Late anion-exchange fraction versus whole guanidine extract of human thoracic aortic aneurysm tissue (1 to 150 of 300)

This comparison shows which proteins of aneurysmal human thoracic aorta are concentrated or depleted when a guanidine extract is passed over diethylaminoethyl (DEAE) anion-exchange resin and the tightly bound material is eluted at high salt. The resin retains strongly negatively charged molecules, notably proteoglycans carrying sulfated glycosaminoglycans. Both samples were deglycosylated before label-free mass spectrometry.

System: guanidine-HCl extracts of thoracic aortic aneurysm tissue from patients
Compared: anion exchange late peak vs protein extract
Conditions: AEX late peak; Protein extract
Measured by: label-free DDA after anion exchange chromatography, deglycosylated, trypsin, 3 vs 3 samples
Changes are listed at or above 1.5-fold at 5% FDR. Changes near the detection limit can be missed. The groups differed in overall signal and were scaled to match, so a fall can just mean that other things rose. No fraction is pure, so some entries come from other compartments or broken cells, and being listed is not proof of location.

Of 1148 proteins tested, 125 were higher and 175 lower in “AEX late peak” than in “Protein extract”.

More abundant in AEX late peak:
{"symbol": "GPC1", "accession": "P35052", "name": "Glypican-1", "fold": "34×", "consistent_replicates": "3/3"}
{"symbol": "DCN", "accession": "P07585", "name": "Decorin", "fold": "26×", "consistent_replicates": "3/3"}
{"symbol": "SRPX2", "accession": "O60687", "name": "Sushi repeat-containing protein SRPX2", "fold": "19×", "consistent_replicates": "3/3"}
{"symbol": "FNDC1", "accession": "Q4ZHG4", "name": "Fibronectin type III domain-containing protein 1", "fold": "17×", "consistent_replicates": "3/3"}
{"symbol": "HABP2", "accession": "Q14520", "name": "Factor VII-activating protease", "fold": "17×", "consistent_replicates": "2/2"}
{"symbol": "NUCB1", "accession": "Q02818", "name": "Nucleobindin-1", "fold": "16×", "consistent_replicates": "3/3"}
{"symbol": "BGN", "accession": "P21810", "name": "Biglycan", "fold": "12×", "consistent_replicates": "3/3"}
{"symbol": "CD34", "accession": "P28906", "name": "Hematopoietic progenitor cell antigen CD34", "fold": "12×", "consistent_replicates": "2/2"}
{"symbol": "ANP32E", "accession": "Q9BTT0", "name": "Acidic leucine-rich nuclear phosphoprotein 32 family member E", "fold": "12×", "consistent_replicates": "2/2"}
{"symbol": "MEGF6", "accession": "O75095", "name": "Multiple epidermal growth factor-like domains protein 6", "fold": "10×", "consistent_replicates": "3/3"}
{"symbol": "FMOD", "accession": "Q06828", "name": "Fibromodulin", "fold": "9.7×", "consistent_replicates": "3/3"}
{"symbol": "OMD", "accession": "Q99983", "name": "Osteomodulin", "fold": "9.3×", "consistent_replicates": "3/3"}
{"symbol": "PACSIN2", "accession": "Q9UNF0", "name": "Protein kinase C and casein kinase substrate in neurons protein 2", "fold": "8.9×", "consistent_replicates": "3/3"}
{"symbol": "LUM", "accession": "P51884", "name": "Lumican", "fold": "8.4×", "consistent_replicates": "3/3"}
{"symbol": "APP", "accession": "P05067", "name": "Amyloid-beta precursor protein", "fold": "8×", "consistent_replicates": "3/3"}
{"symbol": "ABI1", "accession": "Q8IZP0", "name": "Abl interactor 1", "fold": "7.4×", "consistent_replicates": "2/2"}
{"symbol": "SSR1", "accession": "P43307", "name": "Translocon-associated protein subunit alpha", "fold": "7.3×", "consistent_replicates": "3/3"}
{"symbol": "ACOT9", "accession": "Q9Y305", "name": "Acyl-coenzyme A thioesterase 9, mitochondrial", "fold": "6×", "consistent_replicates": "2/2"}
{"symbol": "AP1B1", "accession": "Q10567", "name": "AP-1 complex subunit beta-1", "fold": "5.6×", "consistent_replicates": "3/3"}
{"symbol": "GAS6", "accession": "Q14393", "name": "Growth arrest-specific protein 6", "fold": "5.4×", "consistent_replicates": "3/3"}
{"symbol": "GPC6", "accession": "Q9Y625", "name": "Glypican-6", "fold": "5.3×", "consistent_replicates": "3/3"}
{"symbol": "TTC1", "accession": "Q99614", "name": "Tetratricopeptide repeat protein 1", "fold": "5.1×", "consistent_replicates": "3/3"}
{"symbol": "COPS2", "accession": "P61201", "name": "COP9 signalosome complex subunit 2", "fold": "5.1×", "consistent_replicates": "2/2"}
{"symbol": "BCAM", "accession": "P50895", "name": "Basal cell adhesion molecule", "fold": "4.6×", "consistent_replicates": "3/3"}
{"symbol": "CD44", "accession": "P16070", "name": "CD44 antigen", "fold": "4.6×", "consistent_replicates": "3/3"}
{"symbol": "ACTN2", "accession": "P35609", "name": "Alpha-actinin-2", "fold": "4.4×", "consistent_replicates": "3/3"}
{"symbol": "GLG1", "accession": "Q92896", "name": "Golgi apparatus protein 1", "fold": "4×", "consistent_replicates": "3/3"}
{"symbol": "GASK1B", "accession": "Q6UWH4", "name": "Golgi-associated kinase 1B", "fold": "3.9×", "consistent_replicates": "3/3"}
{"symbol": "SPARCL1", "accession": "Q14515", "name": "SPARC-like protein 1", "fold": "3.9×", "consistent_replicates": "3/3"}
{"symbol": "SRPX", "accession": "P78539", "name": "Sushi repeat-containing protein SRPX", "fold": "3.8×", "consistent_replicates": "3/3"}
{"symbol": "EIF5", "accession": "P55010", "name": "Eukaryotic translation initiation factor 5", "fold": "3.8×", "consistent_replicates": "3/3"}
{"symbol": "LTBP2", "accession": "Q14767", "name": "Latent-transforming growth factor beta-binding protein 2", "fold": "3.8×", "consistent_replicates": "3/3"}
{"symbol": "ILF2", "accession": "Q12905", "name": "Interleukin enhancer-binding factor 2", "fold": "3.8×", "consistent_replicates": "3/3"}
{"symbol": "CANX", "accession": "P27824", "name": "Calnexin", "fold": "3.7×", "consistent_replicates": "3/3"}
{"symbol": "KPNB1", "accession": "Q14974", "name": "Importin subunit beta-1", "fold": "3.5×", "consistent_replicates": "3/3"}
{"symbol": "CSPG4", "accession": "Q6UVK1", "name": "Chondroitin sulfate proteoglycan 4", "fold": "3.5×", "consistent_replicates": "3/3"}
{"symbol": "PGRMC1", "accession": "O00264", "name": "Membrane-associated progesterone receptor component 1", "fold": "3.4×", "consistent_replicates": "3/3"}
{"symbol": "DAG1", "accession": "Q14118", "name": "Dystroglycan 1", "fold": "3.4×", "consistent_replicates": "3/3"}
{"symbol": "IPO5", "accession": "O00410", "name": "Importin-5", "fold": "3.3×", "consistent_replicates": "3/3"}
{"symbol": "CCDC80", "accession": "Q76M96", "name": "Coiled-coil domain-containing protein 80", "fold": "3.2×", "consistent_replicates": "3/3"}
{"symbol": "C4BPA", "accession": "P04003", "name": "C4b-binding protein alpha chain", "fold": "3.2×", "consistent_replicates": "3/3"}
{"symbol": "DPT", "accession": "Q07507", "name": "Dermatopontin", "fold": "3.1×", "consistent_replicates": "3/3"}
{"symbol": "DCTN1", "accession": "Q14203", "name": "Dynactin subunit 1", "fold": "3.1×", "consistent_replicates": "3/3"}
{"symbol": "VCP", "accession": "P55072", "name": "Transitional endoplasmic reticulum ATPase", "fold": "3×", "consistent_replicates": "3/3"}
{"symbol": "MATN2", "accession": "O00339", "name": "Matrilin-2", "fold": "3×", "consistent_replicates": "3/3"}
{"symbol": "RTN4", "accession": "Q9NQC3", "name": "Reticulon-4", "fold": "3×", "consistent_replicates": "3/3"}
{"symbol": "ACTN4", "accession": "O43707", "name": "Alpha-actinin-4", "fold": "3×", "consistent_replicates": "3/3"}
{"symbol": "PON1", "accession": "P27169", "name": "Serum paraoxonase/arylesterase 1", "fold": "3×", "consistent_replicates": "3/3"}
{"symbol": "AP2A1", "accession": "O95782", "name": "AP-2 complex subunit alpha-1", "fold": "2.9×", "consistent_replicates": "3/3"}
{"symbol": "EEF1D", "accession": "P29692", "name": "Elongation factor 1-delta", "fold": "2.8×", "consistent_replicates": "3/3"}
{"symbol": "SPTA1", "accession": "P02549", "name": "Spectrin alpha chain, erythrocytic 1", "fold": "2.8×", "consistent_replicates": "3/3"}
{"symbol": "MAMDC2", "accession": "Q7Z304", "name": "MAM domain-containing protein 2", "fold": "2.8×", "consistent_replicates": "3/3"}
{"symbol": "HSPA4", "accession": "P34932", "name": "Heat shock 70 kDa protein 4", "fold": "2.7×", "consistent_replicates": "3/3"}
{"symbol": "ACTN1", "accession": "P12814", "name": "Alpha-actinin-1", "fold": "2.7×", "consistent_replicates": "3/3"}
{"symbol": "AEBP1", "accession": "Q8IUX7", "name": "Adipocyte enhancer-binding protein 1", "fold": "2.7×", "consistent_replicates": "3/3"}
{"symbol": "LGALS3BP", "accession": "Q08380", "name": "Galectin-3-binding protein", "fold": "2.7×", "consistent_replicates": "3/3"}
{"symbol": "LTBP4", "accession": "Q8N2S1", "name": "Latent-transforming growth factor beta-binding protein 4", "fold": "2.7×", "consistent_replicates": "3/3"}
{"symbol": "NAP1L4", "accession": "Q99733", "name": "Nucleosome assembly protein 1-like 4", "fold": "2.7×", "consistent_replicates": "3/3"}
{"symbol": "NPM1", "accession": "P06748", "name": "Nucleophosmin", "fold": "2.6×", "consistent_replicates": "3/3"}
{"symbol": "VIM", "accession": "P08670", "name": "Vimentin", "fold": "2.6×", "consistent_replicates": "3/3"}
{"symbol": "FBLN1", "accession": "P23142", "name": "Fibulin-1", "fold": "2.6×", "consistent_replicates": "3/3"}
{"symbol": "KRT19", "accession": "P08727", "name": "Keratin, type I cytoskeletal 19", "fold": "2.5×", "consistent_replicates": "3/3"}

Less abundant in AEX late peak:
{"symbol": "LYZ", "accession": "P61626", "protein_name": "Lysozyme C", "fold": "520×", "consistent_replicates": "2/2"}
{"symbol": "GC", "accession": "P02774", "protein_name": "Vitamin D-binding protein", "fold": "200×", "consistent_replicates": "3/3"}
{"symbol": "CLEC3B", "accession": "P05452", "protein_name": "Tetranectin", "fold": "55×", "consistent_replicates": "2/2"}
{"symbol": "A1BG", "accession": "P04217", "protein_name": "Alpha-1B-glycoprotein", "fold": "40×", "consistent_replicates": "3/3"}
{"symbol": "AZGP1", "accession": "P25311", "protein_name": "Zinc-alpha-2-glycoprotein", "fold": "39×", "consistent_replicates": "3/3"}
{"symbol": "CFP", "accession": "P27918", "protein_name": "Properdin", "fold": "33×", "consistent_replicates": "3/3"}
{"symbol": "CFD", "accession": "P00746", "protein_name": "Complement factor D", "fold": "29×", "consistent_replicates": "2/2"}
{"symbol": "APOH", "accession": "P02749", "protein_name": "Beta-2-glycoprotein 1", "fold": "26×", "consistent_replicates": "3/3"}
{"symbol": "FABP3", "accession": "P05413", "protein_name": "Fatty acid-binding protein, heart", "fold": "25×", "consistent_replicates": "3/3"}
{"symbol": "HSPB7", "accession": "Q9UBY9", "protein_name": "Heat shock protein beta-7", "fold": "20×", "consistent_replicates": "3/3"}
{"symbol": "CAPG", "accession": "P40121", "protein_name": "Macrophage-capping protein", "fold": "20×", "consistent_replicates": "2/2"}
{"symbol": "PEBP1", "accession": "P30086", "protein_name": "Phosphatidylethanolamine-binding protein 1", "fold": "20×", "consistent_replicates": "3/3"}
{"symbol": "CFH", "accession": "P08603", "protein_name": "Complement factor H", "fold": "19×", "consistent_replicates": "3/3"}
{"symbol": "GYG1", "accession": "P46976", "protein_name": "Glycogenin-1", "fold": "18×", "consistent_replicates": "3/3"}
{"symbol": "HMCN1", "accession": "Q96RW7", "protein_name": "Hemicentin-1", "fold": "18×", "consistent_replicates": "3/3"}
{"symbol": "F12", "accession": "P00748", "protein_name": "Coagulation factor XII", "fold": "16×", "consistent_replicates": "2/2"}
{"symbol": "HEBP2", "accession": "Q9Y5Z4", "protein_name": "Heme-binding protein 2", "fold": "15×", "consistent_replicates": "3/3"}
{"symbol": "CFHR1", "accession": "Q03591", "protein_name": "Complement factor H-related protein 1", "fold": "15×", "consistent_replicates": "3/3"}
{"symbol": "AHNAK", "accession": "Q09666", "protein_name": "Neuroblast differentiation-associated protein AHNAK", "fold": "12×", "consistent_replicates": "3/3"}
{"symbol": "TF", "accession": "P02787", "protein_name": "Serotransferrin", "fold": "12×", "consistent_replicates": "3/3"}
{"symbol": "IGFBP7", "accession": "Q16270", "protein_name": "Insulin-like growth factor-binding protein 7", "fold": "12×", "consistent_replicates": "3/3"}
{"symbol": "CCN3", "accession": "P48745", "protein_name": "CCN family member 3", "fold": "12×", "consistent_replicates": "3/3"}
{"symbol": "PLIN3", "accession": "O60664", "protein_name": "Perilipin-3", "fold": "11×", "consistent_replicates": "2/2"}
{"symbol": "DUSP3", "accession": "P51452", "protein_name": "Dual specificity protein phosphatase 3", "fold": "11×", "consistent_replicates": "2/2"}
{"symbol": "AHSG", "accession": "P02765", "protein_name": "Alpha-2-HS-glycoprotein", "fold": "11×", "consistent_replicates": "3/3"}
{"symbol": "TAGLN", "accession": "Q01995", "protein_name": "Transgelin", "fold": "11×", "consistent_replicates": "3/3"}
{"symbol": "PPP1R14A", "accession": "Q96A00", "protein_name": "Protein phosphatase 1 regulatory subunit 14A", "fold": "9.9×", "consistent_replicates": "3/3"}
{"symbol": "SOD1", "accession": "P00441", "protein_name": "Superoxide dismutase [Cu-Zn]", "fold": "9.9×", "consistent_replicates": "3/3"}
{"symbol": "ORM2", "accession": "P19652", "protein_name": "Alpha-1-acid glycoprotein 2", "fold": "9.3×", "consistent_replicates": "3/3"}
{"symbol": "BLVRB", "accession": "P30043", "protein_name": "Flavin reductase (NADPH)", "fold": "9.3×", "consistent_replicates": "3/3"}
{"symbol": "ATP5PO", "accession": "P48047", "protein_name": "ATP synthase peripheral stalk subunit OSCP, mitochondrial", "fold": "9×", "consistent_replicates": "3/3"}
{"symbol": "CFI", "accession": "P05156", "protein_name": "Complement factor I", "fold": "9×", "consistent_replicates": "3/3"}
{"symbol": "HINT1", "accession": "P49773", "protein_name": "Adenosine 5'-monophosphoramidase HINT1", "fold": "8×", "consistent_replicates": "2/2"}
{"symbol": "BANF1", "accession": "O75531", "protein_name": "Barrier-to-autointegration factor", "fold": "8×", "consistent_replicates": "3/3"}
{"symbol": "LAMB1", "accession": "P07942", "protein_name": "Laminin subunit beta-1", "fold": "7.9×", "consistent_replicates": "2/2"}
{"symbol": "STIP1", "accession": "P31948", "protein_name": "Stress-induced-phosphoprotein 1", "fold": "7.8×", "consistent_replicates": "2/2"}
{"symbol": "LTF", "accession": "P02788", "protein_name": "Lactotransferrin", "fold": "7.7×", "consistent_replicates": "2/2"}
{"symbol": "HSPD1", "accession": "P10809", "protein_name": "60 kDa heat shock protein, mitochondrial", "fold": "7.7×", "consistent_replicates": "3/3"}
{"symbol": "CMPK1", "accession": "P30085", "protein_name": "UMP-CMP kinase", "fold": "7.3×", "consistent_replicates": "3/3"}
{"symbol": "PARK7", "accession": "Q99497", "protein_name": "Parkinson disease protein 7", "fold": "6.9×", "consistent_replicates": "3/3"}
{"symbol": "HNRNPA2B1", "accession": "P22626", "protein_name": "Heterogeneous nuclear ribonucleoproteins A2/B1", "fold": "6.8×", "consistent_replicates": "3/3"}
{"symbol": "ALB", "accession": "P02768", "protein_name": "Albumin", "fold": "6.7×", "consistent_replicates": "3/3"}
{"symbol": "PSMD8", "accession": "P48556", "protein_name": "26S proteasome non-ATPase regulatory subunit 8", "fold": "6.5×", "consistent_replicates": "2/2"}
{"symbol": "PSME1", "accession": "Q06323", "protein_name": "Proteasome activator complex subunit 1", "fold": "6.5×", "consistent_replicates": "3/3"}
{"symbol": "COL4A2", "accession": "P08572", "protein_name": "Collagen alpha-2(IV) chain", "fold": "6.4×", "consistent_replicates": "3/3"}
{"symbol": "TPT1", "accession": "P13693", "protein_name": "Translationally-controlled tumor protein", "fold": "6.3×", "consistent_replicates": "2/2"}
{"symbol": "PAWR", "accession": "Q96IZ0", "protein_name": "PRKC apoptosis WT1 regulator protein", "fold": "6.1×", "consistent_replicates": "2/2"}
{"symbol": "ANXA1", "accession": "P04083", "protein_name": "Annexin A1", "fold": "5.9×", "consistent_replicates": "3/3"}
{"symbol": "CD59", "accession": "P13987", "protein_name": "CD59 glycoprotein", "fold": "5.8×", "consistent_replicates": "3/3"}
{"symbol": "COL4A1", "accession": "P02462", "protein_name": "Collagen alpha-1(IV) chain", "fold": "5.8×", "consistent_replicates": "3/3"}
{"symbol": "ANG", "accession": "P03950", "protein_name": "Angiogenin", "fold": "5.7×", "consistent_replicates": "3/3"}
{"symbol": "RNASE4", "accession": "P34096", "protein_name": "Ribonuclease 4", "fold": "5.4×", "consistent_replicates": "3/3"}
{"symbol": "SSB", "accession": "P05455", "protein_name": "Lupus La protein", "fold": "5.1×", "consistent_replicates": "3/3"}
{"symbol": "HPX", "accession": "P02790", "protein_name": "Hemopexin", "fold": "5×", "consistent_replicates": "3/3"}
{"symbol": "H1-4/H1-2/H1-3", "accession": "P10412", "protein_name": "Histone H1.4", "fold": "5×", "consistent_replicates": "2/2"}
{"symbol": "HDGF", "accession": "P51858", "protein_name": "Hepatoma-derived growth factor", "fold": "4.8×", "consistent_replicates": "3/3"}
{"symbol": "AK1", "accession": "P00568", "protein_name": "Adenylate kinase isoenzyme 1", "fold": "4.7×", "consistent_replicates": "3/3"}
{"symbol": "MYADM", "accession": "Q96S97", "protein_name": "Myeloid-associated differentiation marker", "fold": "4.7×", "consistent_replicates": "3/3"}
{"symbol": "TXN", "accession": "P10599", "protein_name": "Thioredoxin", "fold": "4.7×", "consistent_replicates": "3/3"}
{"symbol": "COL6A2", "accession": "P12110", "protein_name": "Collagen alpha-2(VI) chain", "fold": "4.7×", "consistent_replicates": "3/3"}
{"symbol": "H2AC18/H2AC11/H2AC14/…", "accession": "Q6FI13", "protein_name": "Histone H2A type 2-A", "fold": "4.5×", "consistent_replicates": "3/3"}
{"symbol": "CFL1", "accession": "P23528", "protein_name": "Cofilin-1", "fold": "4.5×", "consistent_replicates": "3/3"}
{"symbol": "HNRNPD", "accession": "Q14103", "protein_name": "Heterogeneous nuclear ribonucleoprotein D0", "fold": "4.5×", "consistent_replicates": "2/2"}

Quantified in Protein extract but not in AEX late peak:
{"gene_name": "RNASE1", "accession": "P07998", "description": "Ribonuclease pancreatic", "replicates_detected": "3/3"}
{"gene_name": "SH3BGRL", "accession": "O75368", "description": "Adapter SH3BGRL", "replicates_detected": "3/3"}
{"gene_name": "EIF4H", "accession": "Q15056", "description": "Eukaryotic translation initiation factor 4H", "replicates_detected": "3/3"}
{"gene_name": "ORM1", "accession": "P02763", "description": "Alpha-1-acid glycoprotein 1", "replicates_detected": "3/3"}
{"gene_name": "TIMP1", "accession": "P01033", "description": "Metalloproteinase inhibitor 1", "replicates_detected": "3/3"}
{"gene_name": "FKBP2", "accession": "P26885", "description": "Peptidyl-prolyl cis-trans isomerase FKBP2", "replicates_detected": "3/3"}
{"gene_name": "CRK", "accession": "P46108", "description": "Adapter molecule crk", "replicates_detected": "3/3"}
{"gene_name": "IGKV2D-30/IGKV2-30", "accession": "A0A075B6S6", "description": "Immunoglobulin kappa variable 2D-30", "replicates_detected": "3/3"}
{"gene_name": "RBP4", "accession": "P02753", "description": "Retinol-binding protein 4", "replicates_detected": "3/3"}
{"gene_name": "SRSF2", "accession": "Q01130", "description": "Serine/arginine-rich splicing factor 2", "replicates_detected": "3/3"}
{"gene_name": "FKBP3", "accession": "Q00688", "description": "Peptidyl-prolyl cis-trans isomerase FKBP3", "replicates_detected": "3/3"}
{"gene_name": "SRSF1", "accession": "Q07955", "description": "Serine/arginine-rich splicing factor 1", "replicates_detected": "3/3"}
{"gene_name": "ELN", "accession": "P15502", "description": "Elastin", "replicates_detected": "3/3"}
{"gene_name": "AFM", "accession": "P43652", "description": "Afamin", "replicates_detected": "3/3"}
{"gene_name": "TAX1BP3", "accession": "O14907", "description": "Tax1-binding protein 3", "replicates_detected": "3/3"}
{"gene_name": "PDCD10", "accession": "Q9BUL8", "description": "Programmed cell death protein 10", "replicates_detected": "3/3"}
{"gene_name": "PDAP1", "accession": "Q13442", "description": "28 kDa heat- and acid-stable phosphoprotein", "replicates_detected": "3/3"}
{"gene_name": "RPL24", "accession": "P83731", "description": "Large ribosomal subunit protein eL24", "replicates_detected": "3/3"}
{"gene_name": "RPL21", "accession": "P46778", "description": "Large ribosomal subunit protein eL21", "replicates_detected": "3/3"}
{"gene_name": "SNCA", "accession": "P37840", "description": "Alpha-synuclein", "replicates_detected": "3/3"}
{"gene_name": "ATP5F1D", "accession": "P30049", "description": "ATP synthase F(1) complex subunit delta, mitochondrial", "replicates_detected": "3/3"}
{"gene_name": "S100A10", "accession": "P60903", "description": "Protein S100-A10", "replicates_detected": "3/3"}
{"gene_name": "GORASP2", "accession": "Q9H8Y8", "description": "Golgi reassembly-stacking protein 2", "replicates_detected": "3/3"}
{"gene_name": "UCHL3", "accession": "P15374", "description": "Ubiquitin carboxyl-terminal hydrolase isozyme L3", "replicates_detected": "3/3"}
{"gene_name": "BST1", "accession": "Q10588", "description": "ADP-ribosyl cyclase/cyclic ADP-ribose hydrolase 2", "replicates_detected": "3/3"}

The small leucine-rich proteoglycans decorin, biglycan, fibromodulin, lumican and osteomodulin rise, as do glypicans 1 and 6 and CD44. Plasma proteins that bind the resin weakly, such as vitamin D-binding protein, alpha-1B-glycoprotein, transferrin and several complement factors, fall, as does the strongly basic lysozyme. These differences reflect chromatographic enrichment, not biological change in the tissue.